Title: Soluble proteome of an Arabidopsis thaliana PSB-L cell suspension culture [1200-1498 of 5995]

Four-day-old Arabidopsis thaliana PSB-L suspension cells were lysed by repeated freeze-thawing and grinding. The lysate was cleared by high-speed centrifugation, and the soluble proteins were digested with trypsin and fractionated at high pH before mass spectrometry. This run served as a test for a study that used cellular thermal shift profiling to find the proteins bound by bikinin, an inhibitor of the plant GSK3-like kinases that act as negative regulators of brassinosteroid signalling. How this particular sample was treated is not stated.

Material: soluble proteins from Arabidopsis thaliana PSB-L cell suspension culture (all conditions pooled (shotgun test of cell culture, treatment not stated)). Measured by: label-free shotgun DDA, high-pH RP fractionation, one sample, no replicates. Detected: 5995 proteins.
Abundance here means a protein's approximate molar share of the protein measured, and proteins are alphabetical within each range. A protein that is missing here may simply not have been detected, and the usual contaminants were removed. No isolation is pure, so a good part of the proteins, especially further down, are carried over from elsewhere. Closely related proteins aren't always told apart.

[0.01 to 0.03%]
Symbol	Accession	Name	Known location
AAE13	Q8H151	Malonate--CoA ligase	cytoplasm and nucleus
ABCI8	Q9ZS97	Iron-sulfur cluster assembly SufBD family protein ABCI8, chloroplastic	plastid and chloroplast
ACBP4	Q9MA55	Acyl-CoA-binding domain-containing protein 4	cytoplasm
ACCT2	Q8S4Y1	Acetyl-CoA acetyltransferase 2	cytoplasm and peroxisome
ACX1	O65202	Peroxisomal acyl-coenzyme A oxidase 1	peroxisome
AE7	Q9C9G6	Protein AE7	nucleus and cytoplasm
AGD5	Q9FL69	ADP-ribosylation factor GTPase-activating protein AGD5	Golgi and endosome
AGL26	Q6NPL4	At5g26880	
AGO4	Q9ZVD5	Protein argonaute 4	nucleus and nucleolus
AGT2	Q940M2	Alanine--glyoxylate aminotransferase 2 homolog 1, mitochondrial	mitochondrion
AHASS1	Q93YZ7	Acetolactate synthase small subunit 1, chloroplastic	plastid and chloroplast
ALPHAC-AD	Q8LPK4	AP-2 complex subunit alpha-2	membrane and coated pit
AMI1	Q9FR37	Amidase 1	cytoplasm and nucleus
APM1	Q8VZH2	Aminopeptidase M1	membrane and microsome membrane
ARGAH1	P46637	Arginase 1, mitochondrial	mitochondrion
ARL8A/ARL8B	Q8VY57	ADP-ribosylation factor-like protein 8a	late endosome membrane and lysosome
ARP4	Q84M92	Actin-related protein 4	nucleus and cytoplasm
ASA2	P32069	Anthranilate synthase alpha subunit 2, chloroplastic	plastid and chloroplast
ASK13	Q9M1X5	SKP1-like protein 13	nucleus
ASK4	Q9LNT9	SKP1-like protein 4	nucleus
ASN2	Q9LV77	Asparagine synthetase [glutamine-hydrolyzing] 2	
At1g03110	Q93WD7	tRNA (guanine-N(7)-)-methyltransferase non-catalytic subunit	
At1g07080	Q93VQ6	At1g07080/F10K1_15	
At1g07360	Q9LNV5	Zinc finger CCCH domain-containing protein 4	
At1g14650	Q8RXF1	Probable splicing factor 3A subunit 1	nucleus
At1g15060	Q8RX69	Alpha/beta hydrolase family protein	
At1g18070	Q8L835	Eukaryotic peptide chain release factor GTP-binding subunit	
At1g20370	Q9LN29	F14O10.3 protein	
At1g22800	O80543	Putative methyltransferase At1g22800, mitochondrial	mitochondrion
At1g22970	O23126	At1g22970/F19G10_8	
At1g23430	Q9C5G6	Peptidase C15, pyroglutamyl peptidase I-like protein	
At1g29370	Q8VZT4	RNA polymerase II degradation factor-like protein (DUF1296)	
At1g42480	Q680L3	TLR4 regulator/MIR-interacting MSAP protein	
At1g52510	Q8VZ57	Alpha/beta-Hydrolases superfamily protein	
At1g65050	A0A1P8AW32	TRAF-like superfamily protein	
At1g77550	Q6IDC7	At1g77550	
At1g80720	Q9SAI6	At1g80720	
At2g03230	O81051	GCK domain-containing protein	
At2g23890	Q84MD4	At2g23890	
At2g25970	O82762	F17H15.1/F17H15.1	
At2g34040	O22957	Apoptosis inhibitory protein 5 (API5)	
At2g34050	O22958	ATP synthase F1 complex assembly factor	
At2g37500	Q9ZUR7	Arginine biosynthesis bifunctional protein ArgJ, chloroplastic	plastid and chloroplast
At3g02650	P0C896	Small ribosomal subunit protein mS80 (rPPR6)	mitochondrion
At3g03980	Q9SQR4	NADPH-dependent aldehyde reductase-like protein, chloroplastic	plastid and chloroplast
At3g04600	Q9SR15	Tryptophan--tRNA ligase, cytoplasmic	cytoplasm and cytosol
At3g08947	Q0WML1	ARM repeat superfamily protein	
At3g09890	Q8LDN2	Ankyrin repeat family protein	
At3g12760	Q9LTV9	Defective in cullin neddylation protein	
At3g13150	Q9LK58	Pentatricopeptide repeat-containing protein At3g13150	
At3g17365	Q949P5	S-adenosyl-L-methionine-dependent methyltransferases superfamily protein	
At3g19508	Q1G3M2	LYR motif-containing protein At3g19508	
At3g46030/At5g22880/At1g07790/…	Q9LZT0	Histone H2B.7	nucleus and chromosome
At3g54970	Q8VZN6	D-aminoacid aminotransferase-like PLP-dependent enzymes superfamily protein	
At3g55605	Q8LCT2	At3g55605	
At3g58140	Q94K73	Phenylalanine--tRNA ligase, chloroplastic/mitochondrial	plastid and chloroplast
At3g60440	F4JBU0	Phosphoglycerate mutase family protein	
At3g60510	Q5XF59	3-hydroxyisobutyryl-CoA hydrolase-like protein 1, mitochondrial	mitochondrion
At3g60910	Q8RXT8	S-adenosyl-L-methionine-dependent methyltransferases superfamily protein	
At3g62310	Q9LZQ9	Probable pre-mRNA-splicing factor ATP-dependent RNA helicase DEAH2	
At3g63000	Q9LYC2	NPL4-like protein 1	
At4g09670	Q9SZ83	Uncharacterized oxidoreductase At4g09670	
At4g13360	Q9T0K7	3-hydroxyisobutyryl-CoA hydrolase-like protein 3, mitochondrial	mitochondrion
At4g15770	Q6NM52	60S ribosome subunit biogenesis protein NIP7 homolog	
At4g22530	Q9SUW6	S-adenosyl-L-methionine-dependent methyltransferases superfamily protein	
At4g26870	Q8H104	Aspartate--tRNA ligase 1, cytoplasmic	cytoplasm and cytosol
At4g29120	Q9SZE1	Probable 3-hydroxyisobutyrate dehydrogenase-like 1, mitochondrial	mitochondrion
At4g38150	Q9SZL5	Pentatricopeptide repeat-containing protein At4g38150	
At5g06060	Q9LHT0	Tropinone reductase homolog At5g06060	
At5g09620	A0A1P8BCE3	Octicosapeptide/Phox/Bem1p family protein	
At5g11680	Q9LYG2	Classical AGP protein	
At5g12320	Q8GWI1	Ankyrin repeat family protein	
At5g13450	Q96251	ATP synthase subunit O, mitochondrial	mitochondrion
At5g20400	Q84K82	2-oxoglutarate (2OG) and Fe(II)-dependent oxygenase superfamily protein	
At5g24840	Q8GXB7	tRNA (guanine-N(7)-)-methyltransferase	nucleus
At5g46030	Q8LEF3	Transcription elongation factor 1 homolog	nucleus
At5g48960	F4K3A9	HAD-superfamily hydrolase, subfamily IG, 5'-nucleotidase	
At5g61970	Q9FH46	Signal recognition particle subunit SRP68	
At5g66720	Q9LVQ8	Probable protein phosphatase 2C 80	
ATBET5	Q9SYB8	Trafficking protein particle complex subunit	
ATP1	Q9LU63	Probable pterin-4-alpha-carbinolamine dehydratase, chloroplastic	plastid and chloroplast
ATRPAC42	Q9C6C2	DNA-directed RNA polymerase family protein	
AXR1	P42744	NEDD8-activating enzyme E1 regulatory subunit AXR1	nucleus
BCAT6	Q9LPM9	Branched-chain-amino-acid aminotransferase 6	cytoplasm
BIO2	P54967	Biotin synthase, mitochondrial	mitochondrion
BIP1	Q9LKR3	Heat shock 70 kDa protein BIP1	endoplasmic reticulum and nucleus
BOP1	F4IH25	Ribosome biogenesis protein BOP1 homolog	nucleus and nucleolus
BRR2A	Q9SYP1	DExH-box ATP-dependent RNA helicase DExH12	nucleus
BTR1	Q9LZ82	Protein BTR1	cytoplasm
CAR8	O49303	Protein C2-DOMAIN ABA-RELATED 8	cell membrane and nucleus
CBF5	Q9LD90	H/ACA ribonucleoprotein complex subunit 4	nucleus and nucleolus
CBSX1	O23193	CBS domain-containing protein CBSX1, chloroplastic	plastid and chloroplast
CCR4-1	Q8W0Z9	Carbon catabolite repressor protein 4 homolog 1	nucleus and cytoplasm
CDI	Q9XIP8	Protein CDI	cytoplasm and cytosol
CFBP1	P25851	Fructose-1,6-bisphosphatase 1, chloroplastic	plastid and chloroplast
CGS1	P55217	Cystathionine gamma-synthase 1, chloroplastic	plastid and chloroplast
CIA1	O80990	Protein CIA1	nucleus and cytoplasm
CKS1	O23249	Cyclin-dependent kinases regulatory subunit 1	
CM3	Q9C544	Chorismate mutase 3, chloroplastic	plastid and chloroplast
CML14	Q8VZ50	Probable calcium-binding protein CML14	
COQ6	F4J6I5	Ubiquinone biosynthesis monooxygenase COQ6, mitochondrial	
COX2	P93285	Cytochrome c oxidase subunit 2	mitochondrion
COX5B-2	Q9SSB8	Cytochrome c oxidase subunit 5b-2, mitochondrial	mitochondrion
CP12-1	O22914	Calvin cycle protein CP12-1, chloroplastic	plastid and chloroplast
CP31A	Q04836	31 kDa ribonucleoprotein, chloroplastic	plastid and chloroplast
CpNIFS3	Q3E6S9	Probable L-cysteine desulfhydrase, chloroplastic	plastid and chloroplast
CPX1	Q9LR75	Coproporphyrinogen-III oxidase 1, chloroplastic	plastid and chloroplast
CSN2	Q8W207	COP9 signalosome complex subunit 2	cytoplasm and nucleus
CSP3	Q94C69	Cold shock domain-containing protein 3	nucleus and cytoplasm
DAAT	Q8L493	D-amino-acid transaminase, chloroplastic	plastid and chloroplast
DECOY	Q8L7U3	Large ribosomal subunit protein mL46	
DHAR1	Q9FWR4	Glutathione S-transferase DHAR1, mitochondrial	mitochondrion and cytoplasm
DHS2	Q00218	Phospho-2-dehydro-3-deoxyheptonate aldolase 2, chloroplastic	plastid and chloroplast
DXR	Q9XFS9	1-deoxy-D-xylulose 5-phosphate reductoisomerase, chloroplastic	plastid and chloroplast
ECT2	Q9LJE5	YTH domain-containing protein ECT2	cytoplasm and nucleus
ECT5	Q0WR25	YTH domain-containing family protein	
EFD	Q9M389	Embryonic abundant protein-like	
EIF5B1	F4I420	Eukaryotic translation initiation factor 5B	
ELP1	Q9FNA4	Elongator complex protein 1	cytoplasm and nucleus
EMB1241	Q94K56	GrpE protein homolog	
EMB2765	Q8L5Y4	P-loop containing nucleoside triphosphate hydrolases superfamily protein	
EMB3147	Q8RU07	EMBRYO DEFECTIVE 3147	
EMB514	Q8L557	Protein EMBRYO DEFECTIVE 514	nucleus
EXL2	Q9FE06	Protein EXORDIUM-like 2	secreted and extracellular space
F13I12.50	Q9SD73	At3g47000	
F15E12.10	Q9C8D8	Eukaryotic translation initiation factor 3 subunit J	
F24G16.11	Q8VZ93	Allyl alcohol dehydrogenase-like protein	
F6I1.13	Q8W4K2	Small ribosomal subunit protein mS29	
FAH	Q8RW90	Fumarylacetoacetase	
FAP1	Q9M1X2	Fatty-acid-binding protein 1	plastid and chloroplast
FER1	Q39101	Ferritin-1, chloroplastic	plastid and chloroplast
FLK	Q9SR13	Flowering locus K homology domain	nucleus and cytoplasm
FPS1	Q09152	Farnesyl pyrophosphate synthase 1, mitochondrial	mitochondrion and cytoplasm
FTA	Q9LX33	Protein farnesyltransferase/geranylgeranyltransferase type-1 subunit alpha	
GAMMA-ADR	Q84K16	AP-1 complex subunit gamma-1	Golgi and cytoplasmic vesicle
GAT1	Q9SEU7	Thioredoxin M3, chloroplastic	plastid and chloroplast
GET3A	Q949M9	ATPase GET3A	cytoplasm and cytosol
GGH2	O65355	Gamma-glutamyl hydrolase 2	vacuole and secreted
GGH3	Q9ZV85	Probable gamma-glutamyl hydrolase 3	vacuole and secreted
GGR	Q39108	Heterodimeric geranylgeranyl pyrophosphate synthase small subunit, chloroplastic	plastid and chloroplast
GLDP2	O80988	Glycine dehydrogenase (decarboxylating) 2, mitochondrial	mitochondrion
GLO5	O49506	Glycolate oxidase 3	peroxisome
GLU2	Q9T0P4	Ferredoxin-dependent glutamate synthase 2, chloroplastic	plastid and chloroplast
GNA1	Q9LFU9	Glucosamine 6-phosphate N-acetyltransferase	endoplasmic reticulum
GRP23	Q9SY69	Pentatricopeptide repeat-containing protein At1g10270	nucleus
GRXC3	Q9FVX1	Glutaredoxin-C3	cytoplasm
GRXS16	Q8H7F6	Bifunctional monothiol glutaredoxin-S16, chloroplastic	plastid and chloroplast
GRXS17	Q9ZPH2	Monothiol glutaredoxin-S17	cytoplasm
GSTT1	Q9ZRT5	Glutathione S-transferase T1	nucleus and peroxisome
HDA6	Q9FML2	Histone deacetylase 6	nucleus and nucleolus
HEN2	Q9ZVW2	DExH-box ATP-dependent RNA helicase DExH10	nucleus and nucleoplasm
HISN1B	Q8GSJ1	ATP phosphoribosyltransferase 2, chloroplastic	plastid and chloroplast
HOL3	Q6AWU6	Probable thiol methyltransferase 2	
HSP70-2	P22954	Heat shock 70 kDa protein 2	cytoplasm and cytosol
ILL1	P54969	IAA-amino acid hydrolase ILR1-like 1	endoplasmic reticulum
IMPA6	Q9FWY7	Importin subunit alpha-6	nucleus
IPK2b	Q9FLT2	Inositol polyphosphate multikinase beta	nucleus
IPP2	Q42553	Isopentenyl-diphosphate Delta-isomerase II, chloroplastic	plastid and chloroplast
ISPG	F4K0E8	4-hydroxy-3-methylbut-2-en-1-yl diphosphate synthase (ferredoxin), chloroplastic	plastid and chloroplast
LIS	O22212	U4/U6 small nuclear ribonucleoprotein PRP4-like protein	nucleus
LSM2	Q1H595	Sm-like protein LSM2	cytoplasm and nucleus
LSM5	Q9FKB0	Sm-like protein LSM5	cytoplasm and nucleus
MAF19.16	Q8L9E3	At5g61220	
MAJ23.90	Q93VH5	AT5g10730/MAJ23_90	
MBB18.19	Q9FFV8	Translation initiation factor eIF2B subunit delta	
MCM2	Q9LPD9	DNA replication licensing factor MCM2	nucleus
MCM3	Q9FL33	DNA replication licensing factor MCM3	nucleus
MCM4	Q0WVF5	DNA replication licensing factor MCM4	nucleus
MCM7	P43299	DNA replication licensing factor MCM7	nucleus and cytoplasm
MDC12.19	Q6GKV1	Protein GET4	cytoplasm and cytosol
MDN11.10	Q9FI36	2-oxoglutarate (2OG) and Fe(II)-dependent oxygenase superfamily protein	
MORF3	Q84JZ6	Multiple organellar RNA editing factor 3, mitochondrial	mitochondrion
MPA24.11	Q1JPM1	At5g65760	
MPPbeta	Q42290	Probable mitochondrial-processing peptidase subunit beta, mitochondrial	mitochondrion
MQD19.19	Q9FG81	Aluminum induced protein with YGL and LRDR motifs	
MQJ2.6	Q9FGH3	Cinnamoyl-CoA reductase-like protein	
MSJ1.11	Q9FMF9	Nuclear protein-like	
MSJ1.26	Q9FGF4	DNA polymerase V family	
MSJ1.9	Q9FMG0	2-nitropropane dioxygenase-like protein	
NAR1	Q94CL6	Protein NAR1	nucleus and cytoplasm
NDPK3/NDK4	O49203	Nucleoside diphosphate kinase III, chloroplastic/mitochondrial	plastid and chloroplast
NOP2A	Q9FG73	25S rRNA (cytosine-C(5))-methyltransferase NOP2A	nucleus and nucleolus
NOT11	F4JWN4	CCR4-NOT transcription complex subunit 11	
NOT9A	Q8RWV5	Cell differentiation, Rcd1-like protein	
NSN1	Q9M8Z5	Guanine nucleotide-binding protein-like NSN1	nucleus and nucleolus
NSP5	Q93XW5	Thiohydroximate-O-sulfate sulfur/sulfate-lyase (nitrile-forming) NSP5	
NTF2A	Q9FZK4	Nuclear transport factor 2A	cytoplasm and nucleus
NTR1	Q39243	Thioredoxin reductase 1, mitochondrial	cytoplasm and mitochondrion
NUDT3	Q8L831	Nudix hydrolase 3	
NUP50A	Q9C829	Nuclear pore complex protein NUP50A	nucleus and nucleoplasm
OPR1	Q8LAH7	12-oxophytodienoate reductase 1	cytoplasm
OPR3	Q9FUP0	12-oxophytodienoate reductase 3	peroxisome
ORP3A	Q9LZM1	Oxysterol-binding protein-related protein 3A	endoplasmic reticulum and Golgi
ORP3C	Q93Y40	Oxysterol-binding protein-related protein 3C	
OVA6	Q9FYR6	Proline--tRNA ligase, chloroplastic/mitochondrial	plastid and chloroplast
OVA7	Q8RWT8	Serine--tRNA ligase, chloroplastic/mitochondrial	plastid and chloroplast
OVA9	Q8W4F3	Glutamine--tRNA ligase, cytoplasmic	cytoplasm and cytosol
P5CSB	P54888	Delta-1-pyrroline-5-carboxylate synthase B	
PAB5	Q05196	Polyadenylate-binding protein 5	cytoplasm and nucleus
PABN1	Q93VI4	Polyadenylate-binding protein 1	nucleus and cytoplasm
PABN2	Q9FJN9	Polyadenylate-binding protein 2	nucleus and cytoplasm
PCS1	Q9S7Z3	Glutathione gamma-glutamylcysteinyltransferase 1	
PFD1	Q94AF7	Prefoldin subunit 1	cytoplasm and nucleus
PGD1	Q9SH69	6-phosphogluconate dehydrogenase, decarboxylating 1, chloroplastic	plastid and chloroplast
PGMP	Q9SCY0	Phosphoglucomutase, chloroplastic	plastid and chloroplast
PHOS34	Q8L4N1	Universal stress protein PHOS34	plastid and chloroplast
PIRL9	Q8VYG9	Plant intracellular Ras-group-related LRR protein 9	
PP2A1	Q07099	Serine/threonine-protein phosphatase PP2A-1 catalytic subunit	cytoplasm
PPC2	Q5GM68	Phosphoenolpyruvate carboxylase 2	cytoplasm
PPD5	P82715	PsbP domain-containing protein 5, chloroplastic	plastid and chloroplast
PRMT12	O82210	Probable protein arginine N-methyltransferase 1.2	nucleus and cytoplasm
PRP19B	O22785	Pre-mRNA-processing factor 19 homolog 2	nucleus
PRP8A/PRP8B	Q9SSD2	Pre-mRNA-processing-splicing factor 8A	nucleus
PRS4	Q680A5	Ribose-phosphate pyrophosphokinase 4	
PSL5	Q9FN05	Probable glucan 1,3-alpha-glucosidase	endoplasmic reticulum
PYR4	O04904	Dihydroorotase, mitochondrial	mitochondrion
RABC1	O23657	Ras-related protein RABC1	cell membrane
RAR1	Q9SE33	Cysteine and histidine-rich domain-containing protein RAR1	
RBGD2	O22791	Putative RNA-binding protein	
RBP47B	Q0WW84	Polyadenylate-binding protein RBP47B	nucleus and cytoplasmic granule
RBP47C'	Q9SX80	Polyadenylate-binding protein RBP47C'	nucleus and cytoplasmic granule
RDP1	Q94AK8	Ribosome assembly factor mrt4	
RH13	Q93Y39	DEAD-box ATP-dependent RNA helicase 13	
RIBA2	Q6NLQ7	Monofunctional riboflavin biosynthesis protein RIBA 2, chloroplastic	plastid and chloroplast
RID2	Q9LVD0	18S rRNA (guanine-N(7))-methyltransferase RID2	nucleus and nucleoplasm
RNR1	Q9SJ20	Ribonucleoside-diphosphate reductase large subunit	cytoplasm
RPE	Q9SAU2	Ribulose-5-phosphate-3-epimerase, chloroplastic	plastid and chloroplast
RPI1	Q9C998	Probable ribose-5-phosphate isomerase 1	cytoplasm
RPL13B	P41127	Large ribosomal subunit protein eL13z	cytoplasm
RPL17A/RPL17B	Q93VI3	Large ribosomal subunit protein uL22z	
RPL24B/RPL24A	P38666	Large ribosomal subunit protein eL24y	cytoplasm and nucleus
RPL35B/RPL35D	O80626	Large ribosomal subunit protein uL29y	
RPL3B	Q9LRN8	Large ribosomal subunit protein uL3m	mitochondrion
RPL5B	P49227	Large ribosomal subunit protein uL18y	cytoplasm and nucleus
RPL7A	Q9SAI5	Large ribosomal subunit protein uL30z	
RPL8C	Q42064	Large ribosomal subunit protein uL2x	
RPN13	O48726	26S proteasome regulatory subunit RPN13	cytoplasm and nucleus
RPN2B	Q9MAT0	26S proteasome non-ATPase regulatory subunit 1 homolog B	
RPN9A	Q8RWF0	26S proteasome non-ATPase regulatory subunit 13 homolog A	
RPS20B	Q9STY6	Small ribosomal subunit protein uS10y	
RPS4	Q31708	Small ribosomal subunit protein uS4m	mitochondrion
RPS9C	Q9FLF0	Small ribosomal subunit protein uS4y	
RPS9M	Q8L6Z4	Small ribosomal subunit protein uS9m	mitochondrion
RRF	Q9M1X0	Ribosome-recycling factor, chloroplastic	plastid and chloroplast
RRP44A	Q9SHL7	Exosome complex exonuclease RRP44 homolog A	nucleus
RZ1A	Q9LIN3	Glycine-rich RNA-binding protein RZ1A	nucleus and cytoplasm
RZ1C	Q8RWN5	Glycine-rich RNA-binding protein RZ1C	nucleus
S-ACP-DES6	Q84VY3	Stearoyl-[acyl-carrier-protein] 9-desaturase 6, chloroplastic	plastid and chloroplast
SAE1A	Q8VY78	SUMO-activating enzyme subunit 1A	nucleus
SAR1B	Q01474	Small COPII coat GTPase SAR1B	endoplasmic reticulum and Golgi
SAT5	Q42538	Serine acetyltransferase 5	cytoplasm
SCL30	Q8L3X8	Serine/arginine-rich SC35-like splicing factor SCL30	nucleus
SCL5	Q8H125	Scarecrow-like protein 5	nucleus
SDC	Q9MA74	Serine decarboxylase	cytoplasm and cytosol
SDRA	Q9S9W2	Short-chain dehydrogenase/reductase SDRA	peroxisome
SEC13B	O64740	Protein transport protein SEC13 homolog B	Golgi and endoplasmic reticulum
SEC23A	Q84WV4	Protein transport protein SEC23 A	cytoplasmic vesicle and copii-coated vesicle membrane
SEC23D	Q9ZQH3	Protein transport protein SEC23 D	cytoplasmic vesicle and copii-coated vesicle membrane
SEC61G2/SEC61G1	P0DI75	Protein transport protein Sec61 subunit gamma-2	endoplasmic reticulum
SGT1B	Q9SUT5	Protein SGT1 homolog B	cytoplasm and nucleus
SKS2	Q9FHN6	Monocopper oxidase-like protein SKS2	cell membrane
SLY1	Q9SL48	SEC1 family transport protein SLY1	
SMD3A	Q9S7E6	Small nuclear ribonucleoprotein SmD3a	cytoplasm and cytosol
SRK2D	Q39192	Serine/threonine-protein kinase SRK2D	
SRP-54C	P49967	Signal recognition particle subunit SRP54 3	cytoplasm and endoplasmic reticulum
T11I11.160	Q9SW43	AT4g34920/F11I11_160	
T19K24.17	O48588	Molybdenum cofactor sulfurase family protein	
T32M21_200	Q9LZ65	AT5g04600/T32M21_200	
TAT	Q9LVY1	Tyrosine aminotransferase	
THA2	Q9FPH3	Probable low-specificity L-threonine aldolase 2	
TMN12	F4JRE0	Transmembrane 9 superfamily member 12	endosome membrane and Golgi
TOL2	Q9LNC6	TOM1-like protein 2	cytoplasm and membrane
TOPP5	P48485	Serine/threonine-protein phosphatase PP1 isozyme 5	nucleus and cytoplasm
TPP2	F4JVN6	Tripeptidyl-peptidase 2	
TPR2	Q9LRZ0	Topless-related protein 2	nucleus
TS2	Q9SSP5	Threonine synthase 2, chloroplastic	plastid and chloroplast
TSN2	Q9FLT0	Ribonuclease TUDOR 2	cytoplasm and perinuclear region
TUBB1	P12411	Tubulin beta-1 chain	cytoplasm and cytoskeleton
TWD40-2	F4KIH8	Transducin/WD40 repeat-like superfamily protein	
UBC27	Q9FI61	Ubiquitin-conjugating enzyme E2 27	
UBC30	Q9FKT3	Ubiquitin-conjugating enzyme E2 30	
UBP12	Q9FPT1	Ubiquitin C-terminal hydrolase 12	
UCH2	O04482	Ubiquitin carboxyl-terminal hydrolase 2	nucleus and cytoplasm
UCR1-1/UCR1-2	Q94JS0	Cytochrome b-c1 complex subunit Rieske-1, mitochondrial	mitochondrion
UGD1	Q9FZE1	UDP-glucose 6-dehydrogenase 1	
UGGT	Q0WL80	UDP-glucose:glycoprotein glucosyltransferase	endoplasmic reticulum
UGLYAH	Q8GXV5	(S)-ureidoglycine aminohydrolase	endoplasmic reticulum
UGT71B7	Q9LSY5	UDP-glycosyltransferase 71B7	
UGT78D2	Q9LFJ8	Flavonol 3-O-glucosyltransferase	
UXS3	Q9FIE8	UDP-glucuronic acid decarboxylase 3	cytoplasm
VCS	Q9LTT8	Enhancer of mRNA-decapping protein 4	cytoplasm and p-body
WDR12	Q9LF27	Ribosome biogenesis protein WDR12 homolog	nucleus and nucleolus
WPP2	Q9C500	WPP domain-containing protein 2	nucleus and cytoplasm
ZEU1	Q0WW55	Thymidylate kinase	mitochondrion and cytoplasm

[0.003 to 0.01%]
Gene	Accession	Description	Known location
ABCF4	Q9M1H3	ABC transporter F family member 4	
HDA9	Q8H0W2	Histone deacetylase 9	nucleus and cytoplasm
HPR	Q9C9W5	Glycerate dehydrogenase HPR, peroxisomal	peroxisome
RPL30B	Q8VZ19	Large ribosomal subunit protein eL30y	
TOPP8	O82734	Serine/threonine-protein phosphatase PP1 isozyme 8	nucleus and cytoplasm